# Mitochondrial protein import protein ZIM17 (ZIM17), Saccharomyces cerevisiae

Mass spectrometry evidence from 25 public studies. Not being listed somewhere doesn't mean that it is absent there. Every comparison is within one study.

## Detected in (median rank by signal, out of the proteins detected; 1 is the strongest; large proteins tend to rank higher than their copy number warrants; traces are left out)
cultured cells: rank 1900 of 3600 (21 studies, middle half 1400 to 2300)

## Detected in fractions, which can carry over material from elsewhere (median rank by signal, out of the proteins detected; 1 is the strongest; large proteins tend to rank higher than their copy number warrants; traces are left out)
cultured cells, mitochondria: rank 520 of 2800 (1 study)

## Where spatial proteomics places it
mitochondrion: yeast cells

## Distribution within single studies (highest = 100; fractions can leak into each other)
fractions of cultured cells: 30 kDa filter retentate 100, 50 kDa filter retentate 98, 100 kDa filter retentate 35
fractions of cultured cells: 3,000 g pellet 100, 1,000 g pellet 87, 6,000 g pellet 27

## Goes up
whi2 deletion vs wild type [Saccharomyces cerevisiae P1 strain colonies grown 4 days on GMA medium]: 1.5x (n=3)
psr1 psr2 double deletion vs wild type [Saccharomyces cerevisiae P1 strain colonies grown 4 days on GMA medium]: 1.5x (n=3)
Zeocin vs untreated, in wild-type cells [chromatin fraction of alpha-factor G1-arrested Saccharomyces cerevisiae cells]: 1.5x (n=3)
Hsf1 depletion with Msn2/Msn4 deletion vs wild type, at 42 °C for 60 min [Saccharomyces cerevisiae cells]: 2.3x (n=3)
37 °C vs 23 °C in wild type [mitochondria isolated from Saccharomyces cerevisiae YPH499 cells]: 1.8x (n=4)